Mus musculus Pnlip, Pancreatic triacylglycerol lipase

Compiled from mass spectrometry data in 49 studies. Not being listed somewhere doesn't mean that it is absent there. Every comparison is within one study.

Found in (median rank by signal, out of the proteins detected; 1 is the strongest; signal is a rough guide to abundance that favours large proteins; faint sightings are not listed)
feces (Mus musculus with microbial community) — rank 2 of 170 (1 study)
pancreas — rank 12 of 1800 (6 studies, 5 to 29)
feces (microbial community with Mus musculus) — rank 10 of 500 (4 studies, 5 to 16)
cecal contents (microbial community with Mus musculus) — rank 26 of 1800 (1 study)
intestinal juice — rank 51 of 360 (1 study)
feces — rank 160 of 990 (1 study)
pancreatic islets — rank 420 of 5700 (6 studies, 46 to 1400)
jejunum — rank 630 of 5400 (3 studies, 420 to 3400)
intestine — rank 700 of 4500 (3 studies, 68 to 1300)
urine — rank 620 of 1300 (2 studies, 240 to 1000)
ascites — rank 720 of 1500 (2 studies, 200 to 1300)
cecum — rank 1500 of 4200 (1 study)
spleen — rank 2000 of 6100 (5 studies, 1200 to 3000)
colon — rank 2200 of 5700 (2 studies, 760 to 3700)
stomach — rank 3200 of 8000 (2 studies, 1200 to 5200)
liver — rank 3100 of 5600 (8 studies, middle half 2400 to 3800)
cecal microbiota (microbial community with Mus musculus) — rank 3800 of 5900 (1 study)

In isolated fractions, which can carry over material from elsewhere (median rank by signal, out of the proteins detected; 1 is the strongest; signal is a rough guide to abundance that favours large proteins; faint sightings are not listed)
pancreas, peptide fraction (molecular weight cut-off filtrate) — rank 13 of 510 (1 study)
feces, extracellular proteins (Mus musculus with microbial community) — rank 18 of 370 (1 study)
pancreas, extracellular matrix-enriched fraction — rank 130 of 1200 (1 study)
spleen, integral membranes — rank 400 of 2200 (1 study)

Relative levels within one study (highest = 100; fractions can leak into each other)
liver 100, kidney 12, brain 10

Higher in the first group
24 h urine collections from adult LRP2(fl/fl);apoE-Cre mice | proximal tubule megalin deletion vs Cre-negative control, before cardiac arrest and CPR | 8.9-fold (n=2)

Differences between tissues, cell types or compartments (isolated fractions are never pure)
Mus musculus nuclear extract | kidney vs liver, ZT10 | 13-fold lower (n=3)
Mus musculus | liver vs brain | 9.6-fold higher (n=2)
Mus musculus nuclear extract | lung vs liver, ZT10 | quantified only in Liver ZT10 (n=3)